# Tktl1, Transketolase-like protein 1 in Mus musculus

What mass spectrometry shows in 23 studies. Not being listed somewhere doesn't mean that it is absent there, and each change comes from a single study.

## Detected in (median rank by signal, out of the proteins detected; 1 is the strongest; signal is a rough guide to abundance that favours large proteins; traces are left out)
• spermatocytes [rank 1100 of 7000 (1 study)]
• hypothalamus [rank 1800 of 7100 (2 studies, 1300 to 2300)]
• round spermatids [rank 1800 of 6100 (2 studies, 1700 to 1900)]
• spermatogonia [rank 1800 of 5900 (2 studies, 1700 to 1900)]
• testis [rank 2500 of 6600 (6 studies, 1500 to 2700)]
• retina [rank 3100 of 7300 (1 study)]
• hippocampus [rank 3000 of 6000 (3 studies, 660 to 4200)]
• cortex [rank 2700 of 4200 (1 study)]
• mini-oocytes [rank 4200 of 6000 (1 study)]

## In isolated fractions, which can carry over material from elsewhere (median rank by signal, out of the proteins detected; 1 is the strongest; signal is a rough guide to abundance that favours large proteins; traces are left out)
• striatum, synaptosomes [rank 1600 of 7800 (1 study)]

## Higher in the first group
• LPS and IL-4 (24 h) vs naive, in CD19+ B cells sorted from lymph nodes of adult C57BL/6 mice: 1.6-fold (n=3)
• APP NL-G-F knock-in vs wild type, 12 months old, in CD11b-positive microglia isolated from cerebrum of mice: 11-fold (n=3)

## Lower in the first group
• postnatal day 5 vs day 2, in oocytes isolated from mouse ovaries: 2.6-fold (n=6)
• postnatal day 10 vs day 5, in oocytes isolated from mouse ovaries: 1.9-fold (n=6)
• postnatal day 15 vs day 10, in oocytes isolated from mouse ovaries: 2-fold (n=6)

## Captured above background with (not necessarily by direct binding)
• astrocyte TurboID endfoot pull-down vs tdTomato control pull-down, both LPS-injected, in streptavidin pull-downs of biotinylated proteins from isolated cortical blood vessels of adult mice with astrocyte-specific AAV expression: quantified only in TurboID LPS (n=3)

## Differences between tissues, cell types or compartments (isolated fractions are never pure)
• brain capillary fraction vs whole brain lysate, in Mus musculus: 6.1-fold lower (n=4)